**Macaca fascicularis Tyrosine--tRNA ligase (YARS1) [G7NTE7]**

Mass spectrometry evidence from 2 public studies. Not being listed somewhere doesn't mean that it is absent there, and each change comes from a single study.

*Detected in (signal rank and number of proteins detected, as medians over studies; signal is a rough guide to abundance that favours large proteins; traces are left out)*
* spinal cord; rank 620 of 5200 (1 study)
* cerebral cortex; rank 760 of 5300 (1 study)

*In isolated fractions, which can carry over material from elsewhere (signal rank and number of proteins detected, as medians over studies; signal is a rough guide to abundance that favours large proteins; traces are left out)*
* cerebral cortex, synaptosomes; rank 1800 of 7900 (1 study)